# PSMB1 – Proteasome subunit beta in Canis lupus

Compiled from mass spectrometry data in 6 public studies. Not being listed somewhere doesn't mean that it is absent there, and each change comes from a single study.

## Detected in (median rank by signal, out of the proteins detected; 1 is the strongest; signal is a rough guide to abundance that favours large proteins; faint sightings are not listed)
- mammary tumor: rank 330 of 2000 (1 study)
- MDCK cells (Canis lupus familiaris with Influenza A virus): rank 290 of 1300 (1 study)
- SI-6 cells (Canis lupus familiaris with Influenza A virus): rank 300 of 1300 (1 study)
- endothelial colony-forming cells: rank 740 of 7200 (1 study)

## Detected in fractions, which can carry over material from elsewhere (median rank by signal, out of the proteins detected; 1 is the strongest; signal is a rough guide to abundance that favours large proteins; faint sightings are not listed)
- jejunum, mucus: rank 410 of 3500 (1 study)
- ileum, mucus: rank 420 of 3100 (1 study)
- duodenum, mucus: rank 440 of 3300 (1 study)
- proximal colon, mucus: rank 480 of 3200 (1 study)
- cerebrospinal fluid, SEC fraction 5: rank 330 of 1200 (1 study)
- cecum, mucus: rank 500 of 2700 (1 study)
- distal colon, mucus: rank 570 of 3600 (1 study)
- dog uterine stromal cells, extracellular vesicles: rank 600 of 2200 (1 study)